FAM177A1, Protein FAM177A1 in Homo sapiens (entries 1 to 206 of 412)

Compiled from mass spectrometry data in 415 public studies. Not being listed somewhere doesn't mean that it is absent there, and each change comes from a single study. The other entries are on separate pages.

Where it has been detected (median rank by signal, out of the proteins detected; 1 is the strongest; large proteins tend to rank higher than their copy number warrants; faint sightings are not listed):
- seminal plasma  no. 430 of 780 (1 study)
- semen  no. 720 of 1800 (1 study)
- mammary xenograft tumor (Homo sapiens with Mus musculus)  no. 1600 of 8100 (1 study)
- iPSC-derived dopaminergic neurons  no. 1800 of 8800 (1 study)
- MCF7 and T47D cells  no. 1700 of 7400 (1 study)
- iPSC-derived midbrain dopaminergic neurons  no. 1700 of 6800 (2 studies, 1200 to 2100)
- motor cortex  no. 1100 of 3000 (1 study)
- DU145 cells  no. 1600 of 6200 (2 studies, 1600 to 1700)
- HCT-15 cells  no. 1600 of 5900 (2 studies, 1400 to 1800)
- MRC-5 cells (Homo sapiens with Simian adenovirus Y25 with Severe acute respiratory syndrome coronavirus 2)  no. 1700 of 5900 (1 study)
- bronchoalveolar lavage fluid  no. 1500 of 4600 (1 study)
- ABC-1 cells  no. 1300 of 3300 (1 study)
- RERF-LC-KJ cells  no. 1300 of 3300 (1 study)
- DKFZ-BT66 cells  no. 1800 of 5700 (1 study)
- induced hepatocytes  no. 1800 of 5900 (1 study)
- germinal vesicle oocytes  no. 1800 of 6000 (1 study)
- 2-cell embryo  no. 1800 of 6100 (1 study)
- MRC-5 cells  no. 1800 of 5900 (1 study)
- blood platelets  no. 1200 of 2600 (2 studies, 1200 to 1300)
- A549 cells (Homo sapiens with Simian adenovirus Y25 with Severe acute respiratory syndrome coronavirus 2)  no. 2000 of 6400 (1 study)
- cancer-associated fibroblasts  no. 2000 of 6400 (1 study)
- intestinal organoid monolayers (Homo sapiens with microbial community)  no. 2000 of 6300 (1 study)
- DKFZ-BT40 cells  no. 1900 of 5600 (1 study)
- monocyte-derived macrophages  no. 1700 of 4400 (2 studies, 1400 to 2000)
- induced neurons  no. 2000 of 5900 (3 studies, 1700 to 4800)
- white matter  no. 1600 of 3600 (3 studies, 1100 to 3000)
- Hs 578T cells  no. 2100 of 5800 (1 study)
- cholangiocytes  no. 2400 of 7500 (1 study)
- SaOS-2 cells  no. 2000 of 5400 (2 studies, 1600 to 2500)
- platelets  no. 1700 of 3500 (4 studies, 1300 to 1800)
- fibroblasts (Homo sapiens with Murine respirovirus)  no. 2500 of 7300 (1 study)
- colon goblet cells  no. 2400 of 6800 (1 study)
- HFFF-TERT fibroblasts (Homo sapiens with human cytomegalovirus)  no. 2500 of 7300 (1 study)
- iPSC-derived neuronal cells  no. 2500 of 7600 (1 study)
- hepatic stellate cells  no. 2300 of 6400 (1 study)
- 1BR3-hTERT cells  no. 2500 of 7400 (1 study)
- ARPE-19 cells  no. 2400 of 6600 (2 studies, 1300 to 3600)
- GP2d cells  no. 2400 of 6200 (1 study)
- pancreatic duct-like organoids  no. 1900 of 3900 (1 study)
- cancer cell lines  no. 2500 of 6600 (1 study)
- GSC456 glioblastoma stem cells  no. 2600 of 7000 (1 study)
- telencephalic organoids  no. 2400 of 5900 (1 study)
- pancreatic stellate cells  no. 2000 of 4200 (1 study)
- cartilage chondrocytes  no. 1700 of 3100 (1 study)
- BeWo b30 cells  no. 2000 of 4000 (1 study)
- SW1990 cells  no. 2600 of 7000 (1 study)
- KGN cells  no. 2100 of 4200 (2 studies, 1700 to 2500)
- peripheral blood mononuclear cells  no. 2500 of 6300 (3 studies, 2500 to 3100)
- tumor pericytes  no. 2400 of 5600 (1 study)
- craniopharyngioma  no. 2400 of 5300 (1 study)
- cerebral cortex  no. 2600 of 6200 (2 studies, 2000 to 3100)
- skin fibroblasts  no. 2200 of 4500 (5 studies, 560 to 3100)
- substantia nigra  no. 2300 of 5000 (2 studies, 2200 to 2500)
- neurons  no. 2500 of 5800 (1 study)
- SK-N-BE(2) cells  no. 2900 of 7600 (1 study)
- NB1 cells  no. 3100 of 8300 (2 studies, 2300 to 3900)
- DLD-1 cells  no. 3200 of 8900 (3 studies, 3000 to 4000)
- double-positive cells  no. 2600 of 5800 (1 study)
- iPSC-derived neural cells  no. 3100 of 8300 (1 study)
- N/TERT-1 keratinocytes  no. 2800 of 6900 (1 study)
- 1321N1 cells  no. 3600 of 11000 (1 study)
- THP-1 macrophages  no. 2500 of 5200 (2 studies, 2100 to 2900)
- BT-20 cells  no. 3200 of 8100 (1 study)
- AGS cells  no. 2800 of 6400 (2 studies, 2600 to 3100)
- MCF-7 cells  no. 2800 of 6400 (16 studies, middle half 2500 to 3400)
- neutrophils  no. 2500 of 5000 (1 study)
- NCI-H2030 cells  no. 2800 of 6200 (1 study)
- PANC-1 cells  no. 3300 of 8200 (2 studies, 1200 to 5400)
- brain  no. 2400 of 4300 (2 studies, 2300 to 2500)
- hippocampal graft (Homo sapiens with Mus musculus)  no. 3200 of 7600 (1 study)
- hepatocyte-like cells  no. 2100 of 3300 (1 study)
- BJ-5ta cells  no. 2900 of 6400 (1 study)
- articular chondrocytes  no. 3100 of 7200 (1 study)
- fibroblasts  no. 2800 of 5700 (6 studies, 1600 to 4000)
- A549-hACE2 cells (Homo sapiens with Severe acute respiratory syndrome coronavirus 2)  no. 3000 of 6700 (1 study)
- hTERT RPE-1 cells  no. 3300 of 7800 (2 studies, 3100 to 3400)
- testis  no. 2800 of 5700 (1 study)
- HK-2 cells  no. 2500 of 4600 (2 studies, 2000 to 3000)
- WaGa cells (Homo sapiens with Merkel cell polyomavirus)  no. 2400 of 4200 (1 study)
- A549-hACE2 cells  no. 3100 of 6700 (1 study)
- hepatic progenitor cells  no. 2200 of 3400 (1 study)
- VCaP cells  no. 3000 of 6300 (2 studies, 2400 to 3600)
- hepatocytes  no. 2500 of 4200 (2 studies, 2000 to 3000)
- AsPC-1 cells  no. 3100 of 6700 (1 study)
- iPSC-derived neurons  no. 3100 of 6800 (4 studies, 2000 to 5000)
- NCI-H1568 cells  no. 3200 of 7200 (1 study)
- sperm  no. 2700 of 5000 (5 studies, 1000 to 3300)
- kidney  no. 3100 of 6400 (1 study)
- astrocytes  no. 2900 of 5600 (1 study)
- jejunal enterocytes  no. 3000 of 6200 (1 study)
- myocardium  no. 3000 of 6000 (1 study)
- astrocytes (Homo sapiens with Severe acute respiratory syndrome coronavirus 2)  no. 2900 of 5600 (1 study)
- A-498 cells  no. 3400 of 7400 (1 study)
- LNCaP AI cells  no. 3200 of 6700 (1 study)
- MDA-MB-468 cells  no. 3700 of 8800 (2 studies, 3300 to 4000)
- T47D cells  no. 2900 of 5300 (2 studies, 2300 to 3500)
- dermal fibroblasts  no. 3000 of 5800 (4 studies, 1200 to 3400)
- iPSC-derived cardiomyocytes  no. 3600 of 8500 (2 studies, 3400 to 3900)
- differentiated neural progenitor cells  no. 3100 of 5900 (1 study)
- prefrontal cortex  no. 3700 of 8500 (1 study)
- sensorimotor cortex  no. 2300 of 3200 (1 study)
- temporal cortex  no. 2800 of 4800 (2 studies, 2700 to 2800)
- bone marrow mesenchymal stromal cells  no. 2800 of 4800 (2 studies, 2500 to 3000)
- astrocytes (Homo sapiens with Human immunodeficiency virus 1 with Severe acute respiratory syndrome coronavirus 2)  no. 3000 of 5600 (1 study)
- jejunal mucosa  no. 3200 of 6400 (1 study)
- colon organoids  no. 3400 of 7400 (1 study)
- blood neutrophils  no. 2500 of 4000 (3 studies, 2200 to 2800)
- synovial fibroblasts  no. 2600 of 4100 (2 studies, 1300 to 3800)
- left ventricle  no. 3100 of 5800 (2 studies, 2400 to 3700)
- coronary artery smooth muscle cells  no. 2400 of 3600 (2 studies, 2200 to 2600)
- hippocampus  no. 2800 of 4700 (2 studies, 2300 to 3300)
- A549 cells (Homo sapiens with Influenza A virus)  no. 3800 of 8800 (2 studies)
- liver metastasis  no. 3400 of 7000 (1 study)
- interventricular septum  no. 3000 of 5400 (1 study)
- HT-1080 cells  no. 3800 of 8500 (2 studies, 3700 to 3800)
- HepG2 cells  no. 3500 of 7200 (11 studies, middle half 2600 to 4100)
- cervical squamous cell carcinoma cells  no. 3300 of 6300 (1 study)
- dental pulp stem cells  no. 2700 of 4400 (1 study)
- temporal artery  no. 2700 of 4200 (1 study)
- U-87 MG cells  no. 3700 of 7900 (2 studies, 3400 to 4000)
- cerebral organoids  no. 3400 of 6500 (6 studies, 2500 to 4800)
- frontal cortex  no. 2700 of 4100 (1 study)
- PC-3 cells  no. 3500 of 6900 (7 studies, 1500 to 4200)
- iPSC-derived astrocytes (Homo sapiens with JC polyomavirus)  no. 3700 of 7600 (1 study)
- endothelial colony forming cells  no. 3800 of 8300 (1 study)
- MFM223 and MDA-MB-231 cells  no. 3500 of 6900 (1 study)
- neuroblastoma cells  no. 2600 of 3800 (1 study)
- LNCaP cells  no. 3400 of 6600 (3 studies, 3000 to 4700)
- U251 cells  no. 3500 of 6600 (2 studies, 2000 to 5000)
- pericytes (Homo sapiens with Severe acute respiratory syndrome coronavirus 2)  no. 3400 of 6500 (1 study)
- embryonic stem cells  no. 3800 of 8100 (4 studies, 2800 to 6200)
- trophoblast stem cells  no. 2800 of 4400 (1 study)
- HaCaT cells  no. 3900 of 8400 (3 studies, 3700 to 4200)
- Calu-3 cells  no. 3700 of 7400 (2 studies, 3400 to 4000)
- EGI-1 cells  no. 3300 of 5800 (1 study)
- valve interstitial cells  no. 3700 of 7600 (1 study)
- occipital artery  no. 2800 of 4200 (1 study)
- iPSC-derived midbrain progenitor cells  no. 3500 of 6700 (1 study)
- lung  no. 3700 of 7300 (4 studies, 3000 to 5500)
- HCT116 cells  no. 3800 of 7800 (9 studies, middle half 3700 to 4800)
- proximal tubular epithelial cells  no. 3400 of 6400 (1 study)
- HUVEC  no. 3600 of 6800 (2 studies, 2800 to 4300)
- blastocyst  no. 3300 of 5800 (1 study)
- pericytes (Homo sapiens with Human immunodeficiency virus 1 with Severe acute respiratory syndrome coronavirus 2)  no. 3500 of 6500 (1 study)
- HCC1937 cells  no. 2800 of 4100 (1 study)
- MCF10A cells  no. 3700 of 7200 (5 studies, 600 to 5400)
- HEK293T cells  no. 3700 of 7200 (7 studies, 2700 to 6000)
- OVCAR-8 cells  no. 3600 of 6600 (1 study)
- fibroblasts (Homo sapiens with Human betaherpesvirus 5)  no. 3700 of 6900 (1 study)
- neural progenitor cells  no. 3300 of 5700 (1 study)
- colon  no. 3000 of 4600 (4 studies, 2300 to 3800)
- 22Rv1 cells  no. 3600 of 6700 (3 studies, 1400 to 4100)
- SU.86.86 cells  no. 3900 of 7900 (1 study)
- H1299 cells  no. 3800 of 7500 (2 studies, 3400 to 4300)
- Huh7 cells (Homo sapiens with Severe acute respiratory syndrome coronavirus 2)  no. 3900 of 7600 (1 study)
- A549 cells  no. 3800 of 7400 (16 studies, middle half 3400 to 4300)
- skin organoid epidermis  no. 3700 of 7100 (1 study)
- foreskin fibroblasts  no. 3100 of 4800 (1 study)
- colorectal tumor  no. 4000 of 8000 (2 studies, 2700 to 5400)
- iPSC-derived cardiac cells  no. 3700 of 6800 (1 study)
- brain organoids (Homo sapiens with Oropouche virus)  no. 3300 of 5200 (1 study)
- cardiac organoids  no. 3700 of 6600 (1 study)
- CD4+ T cells  no. 4000 of 7700 (1 study)
- prostate cancer cells  no. 4500 of 9600 (1 study)
- Caco-2 cells  no. 3900 of 7400 (1 study)
- colon cancer cells  no. 3600 of 6100 (1 study)
- HAP1 cells  no. 4000 of 7600 (5 studies, 3000 to 5800)
- synovial membrane  no. 3800 of 7000 (1 study)
- LGG275 astrocytoma cells  no. 3300 of 5300 (1 study)
- A2780 cells  no. 4000 of 7600 (2 studies, 3900 to 4000)
- SUM159PT cells  no. 3700 of 6400 (3 studies, 3000 to 4500)
- transplanted colon organoids  no. 3800 of 6700 (1 study)
- Huh7 cells  no. 4000 of 7600 (7 studies, 2600 to 4900)
- entorhinal cortex  no. 3200 of 4800 (1 study)
- SNU-C5 cells  no. 4100 of 8000 (1 study)
- induced pluripotent stem cells  no. 4200 of 8100 (5 studies, 3900 to 5900)
- Caco-2 cells (Homo sapiens with Severe acute respiratory syndrome coronavirus 2)  no. 4000 of 7400 (1 study)
- CA1 region of hippocampus  no. 3400 of 5300 (1 study)
- LM2 cells  no. 4000 of 7400 (1 study)
- SK-MEL-28 cells  no. 4900 of 11000 (1 study)
- MelJuSo cells  no. 3800 of 6700 (1 study)
- SNU-C5 cells (Homo sapiens with Escherichia coli)  no. 4500 of 9100 (1 study)
- 293T cells  no. 4100 of 7600 (1 study)
- Calu-3 cells (Homo sapiens with Severe acute respiratory syndrome coronavirus 2)  no. 4100 of 7400 (3 studies, 3800 to 4300)
- HFF-1 cells (Homo sapiens with Human betaherpesvirus 5)  no. 3400 of 5100 (1 study)
- ovarian tumor  no. 4500 of 8900 (1 study)
- pericytes  no. 3800 of 6500 (1 study)
- LX-2 cells  no. 4100 of 7300 (2 studies, 3200 to 4900)
- cortical organoids  no. 3500 of 5500 (2 studies, 3000 to 4100)
- BE(2)-C cells  no. 4100 of 7400 (1 study)
- 293T cells (Homo sapiens with Severe acute respiratory syndrome coronavirus 2)  no. 4200 of 7600 (1 study)
- Burkitt lymphoma tumor  no. 3400 of 4900 (1 study)
- kidney tubular epithelial cells  no. 4700 of 9200 (1 study)
- TT cells  no. 4400 of 8100 (1 study)
- HFF-1 cells  no. 4200 of 7200 (2 studies, 3700 to 4600)
- HEK293 cells  no. 4400 of 7800 (14 studies, middle half 3800 to 5200)
- liver  no. 4000 of 6600 (4 studies, 2800 to 4900)
- HFFF-TERT fibroblasts (Homo sapiens with Human betaherpesvirus 5)  no. 4400 of 7800 (1 study)
- HaCaT cells (Homo sapiens with Human alphaherpesvirus 1)  no. 4000 of 6600 (1 study)
- GAMG cells  no. 4300 of 7400 (1 study)
- medulloblastoma  no. 4500 of 8200 (1 study)
- NCI-H1975 cells  no. 4400 of 7900 (1 study)
- AC16 cells  no. 4000 of 6500 (2 studies, 3800 to 4200)
- liver endothelial cells  no. 4600 of 8400 (1 study)
- jejunal enteroids  no. 4100 of 6700 (1 study)
- medulloblastoma tumor  no. 4600 of 8300 (1 study)